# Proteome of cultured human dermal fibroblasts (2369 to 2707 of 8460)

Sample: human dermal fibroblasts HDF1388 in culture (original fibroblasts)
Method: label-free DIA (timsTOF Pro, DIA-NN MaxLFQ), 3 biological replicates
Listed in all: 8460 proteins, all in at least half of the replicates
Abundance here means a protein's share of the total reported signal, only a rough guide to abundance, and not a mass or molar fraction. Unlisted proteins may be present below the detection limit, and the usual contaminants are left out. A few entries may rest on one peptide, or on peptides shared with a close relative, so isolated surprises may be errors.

TEX10 [Q9NXF1]: 76 ppm; CLIC2 [O15247]: 76 ppm; VPS25 [Q9BRG1]: 76 ppm; TSG101 [Q99816]: 76 ppm; ZPR1 [O75312]: 75 ppm; ARL6IP1 [Q15041]: 75 ppm; CAP2 [P40123]: 75 ppm; ACAD11 [Q709F0]: 75 ppm; PTPN1 [P18031]: 75 ppm.
DTX3L [Q8TDB6]: 75 ppm; NUP54 [Q7Z3B4]: 75 ppm; FEN1 [P39748]: 75 ppm; STEAP2 [Q8NFT2]: 75 ppm; CCDC71 [Q8IV32]: 75 ppm; STAM [Q92783]: 75 ppm; SEC62 [Q99442]: 75 ppm; STX8 [Q9UNK0]: 75 ppm; ITGA8 [P53708]: 75 ppm.
SMAP1 [Q8IYB5]: 75 ppm; WDR44 [Q5JSH3]: 75 ppm; DIDO1 [Q9BTC0]: 75 ppm; GTPBP4 [Q9BZE4]: 75 ppm; VPS39 [Q96JC1]: 75 ppm; ITPR2 [Q14571]: 74 ppm; GEMIN5 [Q8TEQ6]: 74 ppm; NDUFA5 [Q16718]: 74 ppm; TRIP10 [Q15642]: 74 ppm.
PTK2 [Q05397]: 74 ppm; CACNA2D1 [P54289]: 74 ppm; ARFGAP3 [Q9NP61]: 74 ppm; CLPTM1L [Q96KA5]: 74 ppm; GFM1 [Q96RP9]: 74 ppm; RAD50 [Q92878]: 74 ppm; NFS1 [Q9Y697]: 74 ppm; CTBS [Q01459]: 74 ppm; ETFDH [Q16134]: 74 ppm.
DNAJC11 [Q9NVH1]: 74 ppm; DNAJC10 [Q8IXB1]: 74 ppm; TFG [Q92734]: 74 ppm; NEDD4 [P46934]: 74 ppm; NAT10 [Q9H0A0]: 74 ppm; CCDC33 [Q8N5R6]: 74 ppm; AFG3L2 [Q9Y4W6]: 73 ppm; RNF114 [Q9Y508]: 73 ppm; MCM6 [Q14566]: 73 ppm.
ACSS2 [Q9NR19]: 73 ppm; DHX29 [Q7Z478]: 73 ppm; NFKB1 [P19838]: 73 ppm; RABGEF1 [Q9UJ41]: 73 ppm; UBE3C [Q15386]: 73 ppm; MRPL49 [Q13405]: 73 ppm; CCDC50 [Q8IVM0]: 73 ppm; CCT6B [Q92526]: 73 ppm; PSMG2 [Q969U7]: 73 ppm.
CEP170 [Q5SW79]: 73 ppm; EFR3A [Q14156]: 73 ppm; MRTO4 [Q9UKD2]: 73 ppm; ANXA3 [P12429]: 73 ppm; CASP7 [P55210]: 73 ppm; SH3D19 [Q5HYK7]: 73 ppm; FHL3 [Q13643]: 73 ppm; PRNP [P04156]: 72 ppm; RAPH1 [Q70E73]: 72 ppm.
EIPR1 [Q53HC9]: 72 ppm; OPA1 [O60313]: 72 ppm; MMUT [P22033]: 72 ppm; CNPY4 [Q8N129]: 72 ppm; ATP5IF1 [Q9UII2]: 72 ppm; KIF2A [O00139]: 72 ppm; MON2 [Q7Z3U7]: 72 ppm; COMMD4 [Q9H0A8]: 72 ppm; SVIL [O95425]: 72 ppm.
GFPT2 [O94808]: 72 ppm; IDH3G [P51553]: 72 ppm; GPAA1 [O43292]: 72 ppm; DERL2 [Q9GZP9]: 72 ppm; DHX36 [Q9H2U1]: 72 ppm; SMTN [P53814]: 72 ppm; ANTXR2 [P58335]: 72 ppm; NDUFV3 [P56181]: 72 ppm; SYNJ2 [O15056]: 72 ppm.
SLC30A1 [Q9Y6M5]: 71 ppm; ABCC1 [P33527]: 71 ppm; LRIF1 [Q5T3J3]: 71 ppm; AOX1 [Q06278]: 71 ppm; G3BP2 [Q9UN86]: 71 ppm; TBL1XR1 [Q9BZK7]: 71 ppm; IRS1 [P35568]: 71 ppm; SERPINF1 [P36955]: 71 ppm; PIGT [Q969N2]: 71 ppm.
GOPC [Q9HD26]: 71 ppm; THOC6 [Q86W42]: 71 ppm; SPART [Q8N0X7]: 71 ppm; SLC16A1 [P53985]: 71 ppm; MYH11 [P35749]: 71 ppm; EXOC7 [Q9UPT5]: 71 ppm; SHOC2 [Q9UQ13]: 71 ppm; SLC7A5 [Q01650]: 71 ppm; LDHAL6A [Q6ZMR3]: 71 ppm.
CLIP2 [Q9UDT6]: 71 ppm; OCIAD1 [Q9NX40]: 71 ppm; RELCH [Q9P260]: 71 ppm; DLG1 [Q12959]: 71 ppm; ELP3 [Q9H9T3]: 71 ppm; KYAT3 [Q6YP21]: 71 ppm; HNRNPR [O43390]: 71 ppm; RND3 [P61587]: 70 ppm; MAP3K4 [Q9Y6R4]: 70 ppm.
PTX3 [P26022]: 70 ppm; BPNT2 [Q9NX62]: 70 ppm; BCL2L13 [Q9BXK5]: 70 ppm; CUL3 [Q13618]: 70 ppm; PELO [Q9BRX2]: 70 ppm; GATM [P50440]: 70 ppm; CHMP1A [Q9HD42]: 70 ppm; PYCR2 [Q96C36]: 70 ppm; VPS18 [Q9P253]: 70 ppm.
SMC4 [Q9NTJ3]: 70 ppm; RPL26L1 [Q9UNX3]: 70 ppm; MRPS28 [Q9Y2Q9]: 70 ppm; ARPIN [Q7Z6K5]: 70 ppm; ASAP1 [Q9ULH1]: 70 ppm; ARMT1 [Q9H993]: 70 ppm; AGPAT1 [Q99943]: 70 ppm; AHCYL1 [O43865]: 70 ppm; UFC1 [Q9Y3C8]: 70 ppm.
RAB17 [Q9H0T7]: 70 ppm; SIM1 [P81133]: 70 ppm; RBBP4 [Q09028]: 70 ppm; CASTOR2 [A6NHX0]: 70 ppm; SPG21 [Q9NZD8]: 70 ppm; PPP1R9B [Q96SB3]: 70 ppm; YIF1A [O95070]: 70 ppm; CC2D1A [Q6P1N0]: 69 ppm; LPCAT1 [Q8NF37]: 69 ppm.
ZC3HAV1L [Q96H79]: 69 ppm; MAN1A1 [P33908]: 69 ppm; PTGR2 [Q8N8N7]: 69 ppm; TMED2 [Q15363]: 69 ppm; VPS28 [Q9UK41]: 69 ppm; CSNK2B [P67870]: 69 ppm; SH3BP4 [Q9P0V3]: 69 ppm; ANP32E [Q9BTT0]: 69 ppm; NMI [Q13287]: 69 ppm.
BRK1 [Q8WUW1]: 69 ppm; MTX2 [O75431]: 69 ppm; ANAPC7 [Q9UJX3]: 69 ppm; TNXB [P22105]: 69 ppm; DIAPH2 [O60879]: 69 ppm; VKORC1L1 [Q8N0U8]: 69 ppm; RBM8A [Q9Y5S9]: 69 ppm; YTHDF2 [Q9Y5A9]: 69 ppm; COL8A1 [P27658]: 69 ppm.
CLCN7 [P51798]: 69 ppm; PRKG1 [Q13976]: 69 ppm; TST [Q16762]: 69 ppm; MSH2 [P43246]: 69 ppm; SERPINB8 [P50452]: 69 ppm; CTDNEP1 [O95476]: 69 ppm; CCDC93 [Q567U6]: 69 ppm; MAP2K2 [P36507]: 69 ppm; EMC7 [Q9NPA0]: 69 ppm.
GIT2 [Q14161]: 69 ppm; STK38 [Q15208]: 69 ppm; MAPKAPK2 [P49137]: 69 ppm; CCNY [Q8ND76]: 69 ppm; KIRREL1 [Q96J84]: 69 ppm; TOM1L2 [Q6ZVM7]: 69 ppm; MRPL11 [Q9Y3B7]: 68 ppm; PLEC [Q15149]: 68 ppm; ANO6 [Q4KMQ2]: 68 ppm.
SLTM [Q9NWH9]: 68 ppm; COG5 [Q9UP83]: 68 ppm; CETN2 [P41208]: 68 ppm; NOB1 [Q9ULX3]: 68 ppm; CAMK2G [Q13555]: 68 ppm; ARL2BP [Q9Y2Y0]: 68 ppm; GLMP [Q8WWB7]: 68 ppm; CDIPT [O14735]: 68 ppm; SDHC [Q99643]: 68 ppm.
CNOT9 [Q92600]: 68 ppm; LTBP2 [Q14767]: 68 ppm; GET4 [Q7L5D6]: 68 ppm; AOPEP [Q8N6M6]: 68 ppm; VPS16 [Q9H269]: 68 ppm; GTF2F1 [P35269]: 68 ppm; CNPY3 [Q9BT09]: 68 ppm; DHX57 [Q6P158]: 68 ppm; RPRD1B [Q9NQG5]: 68 ppm.
IDH3B [O43837]: 68 ppm; PITHD1 [Q9GZP4]: 68 ppm; STK10 [O94804]: 68 ppm; LRRC57 [Q8N9N7]: 67 ppm; RAB12 [Q6IQ22]: 67 ppm; PLA2G15 [Q8NCC3]: 67 ppm; ARB2A [Q8WUF8]: 67 ppm; ATP11A [P98196]: 67 ppm; LARP4B [Q92615]: 67 ppm.
UBXN6 [Q9BZV1]: 67 ppm; PPP2R5C [Q13362]: 67 ppm; STXBP5 [Q5T5C0]: 67 ppm; GRIK1 [P39086]: 67 ppm, found in 2 of 3; DNAAF5 [Q86Y56]: 67 ppm; ARMC1 [Q9NVT9]: 67 ppm; UBE2Q1 [Q7Z7E8]: 67 ppm; NUMBL [Q9Y6R0]: 67 ppm; ADAM17 [P78536]: 67 ppm.
MRPL12 [P52815]: 67 ppm; ABCB6 [Q9NP58]: 67 ppm; SF3B4 [Q15427]: 67 ppm; MRPL50 [Q8N5N7]: 67 ppm; THUMPD1 [Q9NXG2]: 67 ppm; NUP50 [Q9UKX7]: 67 ppm; NCK1 [P16333]: 67 ppm; MYD88 [Q99836]: 67 ppm; EDC4 [Q6P2E9]: 67 ppm.
MACROD1 [Q9BQ69]: 67 ppm; AFAP1 [Q8N556]: 67 ppm; SAFB2 [Q14151]: 66 ppm; SPAG5 [Q96R06]: 66 ppm; SLC27A4 [Q6P1M0]: 66 ppm; SUMF1 [Q8NBK3]: 66 ppm; DNAJB2 [P25686]: 66 ppm; PHLDA3 [Q9Y5J5]: 66 ppm; POLDIP2 [Q9Y2S7]: 66 ppm.
ROCK1 [Q13464]: 66 ppm; DCTN6 [O00399]: 66 ppm; SDF2L1 [Q9HCN8]: 66 ppm; QSOX2 [Q6ZRP7]: 66 ppm; MMS19 [Q96T76]: 66 ppm; MCFD2 [Q8NI22]: 66 ppm; CCDC43 [Q96MW1]: 66 ppm; RPL7L1 [Q6DKI1]: 66 ppm; ZNF593 [O00488]: 66 ppm.
RNPS1 [Q15287]: 66 ppm; PKN1 [Q16512]: 66 ppm; HEATR3 [Q7Z4Q2]: 66 ppm; BAD [Q92934]: 66 ppm; SLC17A5 [Q9NRA2]: 65 ppm; BACC1 [Q8IXM2]: 65 ppm; ACOT8 [O14734]: 65 ppm; HDAC7 [Q8WUI4]: 65 ppm; HABP4 [Q5JVS0]: 65 ppm.
RARS2 [Q5T160]: 65 ppm; PMPCA [Q10713]: 65 ppm; ARL15 [Q9NXU5]: 65 ppm; COLEC12 [Q5KU26]: 65 ppm; LAYN [Q6UX15]: 65 ppm; RRP9 [O43818]: 65 ppm; SCUBE2 [Q9NQ36]: 65 ppm; PRPF40A [O75400]: 65 ppm; GALNS [P34059]: 65 ppm.
ITSN1 [Q15811]: 65 ppm; KIF20B [Q96Q89]: 65 ppm; MRPL46 [Q9H2W6]: 65 ppm; CDC123 [O75794]: 65 ppm; MAGED2 [Q9UNF1]: 65 ppm; XPO7 [Q9UIA9]: 65 ppm; PEF1 [Q9UBV8]: 65 ppm; XRN1 [Q8IZH2]: 65 ppm; PRRX1 [P54821]: 65 ppm.
TMOD2 [Q9NZR1]: 65 ppm; ARPP19 [P56211]: 65 ppm; EBP [Q15125]: 65 ppm; NIF3L1 [Q9GZT8]: 65 ppm; WDR76 [Q9H967]: 65 ppm; PSIP1 [O75475]: 65 ppm; DDX50 [Q9BQ39]: 65 ppm; SMPD1 [P17405]: 65 ppm; TTYH3 [Q9C0H2]: 65 ppm.
GTF2F2 [P13984]: 65 ppm; JTB [O76095]: 64 ppm; NME3 [Q13232]: 64 ppm; VIRMA [Q69YN4]: 64 ppm; CDC25A [P30304]: 64 ppm, found in 2 of 3; HDHD2 [Q9H0R4]: 64 ppm; TAB1 [Q15750]: 64 ppm; FTO [Q9C0B1]: 64 ppm; PXDN [Q92626]: 64 ppm.
SLC12A9 [Q9BXP2]: 64 ppm; CORO7 [P57737]: 64 ppm; ATG4B [Q9Y4P1]: 64 ppm; LBR [Q14739]: 64 ppm; IVD [P26440]: 64 ppm; NAPRT [Q6XQN6]: 64 ppm; PITPNA [Q00169]: 64 ppm; PELP1 [Q8IZL8]: 64 ppm; RIPK1 [Q13546]: 64 ppm.
FNTA [P49354]: 64 ppm; ANKRD13A [Q8IZ07]: 64 ppm; WDR18 [Q9BV38]: 64 ppm; TMEM63A [O94886]: 64 ppm; TKFC [Q3LXA3]: 64 ppm; IFT25 [Q9Y547]: 64 ppm; HPCAL1 [P37235]: 64 ppm; AGFG1 [P52594]: 64 ppm; FAM227B [Q96M60]: 64 ppm.
PIK3C2A [O00443]: 63 ppm; PRPF4 [O43172]: 63 ppm; GOLM2 [Q6P4E1]: 63 ppm; TMEM165 [Q9HC07]: 63 ppm; THOC2 [Q8NI27]: 63 ppm; COMMD5 [Q9GZQ3]: 63 ppm; AP1S1 [P61966]: 63 ppm; UBFD1 [O14562]: 63 ppm; WDR6 [Q9NNW5]: 63 ppm.
CASP3 [P42574]: 63 ppm; PNN [Q9H307]: 63 ppm; MRPL27 [Q9P0M9]: 63 ppm; AAK1 [Q2M2I8]: 63 ppm; TBC1D8 [O95759]: 63 ppm; TSR1 [Q2NL82]: 63 ppm; KAT8 [Q9H7Z6]: 63 ppm; SH2D4A [Q9H788]: 63 ppm; FAM177A1 [Q8N128]: 63 ppm.
ANTXR1 [Q9H6X2]: 63 ppm; ALDH3B1 [P43353]: 63 ppm; HDDC2 [Q7Z4H3]: 63 ppm; TRIP12 [Q14669]: 63 ppm; STRN [O43815]: 63 ppm; DNAJA3 [Q96EY1]: 63 ppm; SURF1 [Q15526]: 63 ppm; SMC3 [Q9UQE7]: 63 ppm; DNASE1L1 [P49184]: 63 ppm.
JPT2 [Q9H910]: 63 ppm; ACBD6 [Q9BR61]: 63 ppm; SLC25A22 [Q9H936]: 63 ppm; SLC30A7 [Q8NEW0]: 63 ppm; CLMP [Q9H6B4]: 63 ppm; EML3 [Q32P44]: 63 ppm; PRP4K [Q13523]: 63 ppm; CAB39 [Q9Y376]: 63 ppm; NUMB [P49757]: 62 ppm.
NUDT4 [Q9NZJ9]: 62 ppm; UBXN7 [O94888]: 62 ppm; FBXO7 [Q9Y3I1]: 62 ppm; RABL6 [Q3YEC7]: 62 ppm; NUP155 [O75694]: 62 ppm; TSPYL5 [Q86VY4]: 62 ppm.